Title: Mus musculus Adgra1 – Adhesion G protein-coupled receptor A1

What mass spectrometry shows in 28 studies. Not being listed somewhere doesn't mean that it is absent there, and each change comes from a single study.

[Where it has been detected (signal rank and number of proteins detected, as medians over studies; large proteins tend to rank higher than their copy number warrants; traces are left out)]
- hypothalamus  no. 2900 of 6700 (4 studies, 2700 to 3300)
- cerebral cortex  no. 3300 of 6800 (4 studies, 2800 to 4300)
- thalamus  no. 4100 of 8800 (1 study)
- hippocampus  no. 3700 of 6900 (6 studies, 2000 to 3900)
- spinal cord stem cell cultures  no. 4000 of 7700 (1 study)
- brain  no. 4200 of 6900 (7 studies, 3300 to 6200)
- prefrontal cortex  no. 4100 of 6400 (1 study)
- striatum  no. 5000 of 7800 (1 study)

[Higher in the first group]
- 4 weeks vs 1 week of age [brain of C57BL/6J mice]: 2× (n=9)

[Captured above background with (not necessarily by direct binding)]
- astrocyte TurboID endfoot pull-down vs tdTomato control pull-down, both PBS-injected [streptavidin pull-downs of biotinylated proteins from isolated cortical blood vessels of adult mice with astrocyte-specific AAV expression]: quantified only in TurboID PBS (n=3)
- astrocyte TurboID endfoot pull-down vs tdTomato control pull-down, both LPS-injected [streptavidin pull-downs of biotinylated proteins from isolated cortical blood vessels of adult mice with astrocyte-specific AAV expression]: quantified only in TurboID LPS (n=3)
- PSD95 turboID vs cytosolic turboID [streptavidin pull-downs of biotinylated proteins from mouse cortical neurons]: 6× (n=2)
- PSD95 intrabody-TurboID vs control TurboID, wild-type mice, 1 month [biotinylated proteins captured from hippocampal CA1 pyramidal neurons of mice]: 9.2× (n=4)
- PSD95 intrabody-TurboID vs control TurboID, AppNL-G-F mice, 1 month [biotinylated proteins captured from hippocampal CA1 pyramidal neurons of mice]: 10× (n=4)
- PSD95 intrabody-TurboID vs control TurboID, wild-type mice, 6 months [biotinylated proteins captured from hippocampal CA1 pyramidal neurons of mice]: 7.1× (n=4)
- PSD95 intrabody-TurboID vs control TurboID, AppNL-G-F mice, 6 months [biotinylated proteins captured from hippocampal CA1 pyramidal neurons of mice]: 5× (n=4); this study has 3 more such comparisons
- PSD95-FLAG pull-down vs no-FLAG control [anti-FLAG pull-downs from hippocampus of P150 mice]: quantified only in P150 hippocampus WT (n=3)
- PSD-targeted TurboID vs no TurboID [streptavidin pull-downs from somatosensory cortex of Tlx3-Cre mice (layer 5 IT neurons)]: quantified only in Tlx3 PSD (n=2)
- PSD-targeted TurboID vs cytoplasmic TurboID [streptavidin pull-downs from somatosensory cortex of Tlx3-Cre mice (layer 5 IT neurons)]: 13× (n=3)
- PSD-targeted TurboID vs no TurboID [streptavidin pull-downs from somatosensory cortex of Sim1-Cre mice (layer 5 PT neurons)]: quantified only in Sim1 PSD (n=2)
- PSD-targeted TurboID vs cytoplasmic TurboID [streptavidin pull-downs from somatosensory cortex of Sim1-Cre mice (layer 5 PT neurons)]: 10× (n=3)

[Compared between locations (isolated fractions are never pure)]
- cerebellum vs hippocampus, males [Mus musculus synaptic membranes]: 18× lower (n=4)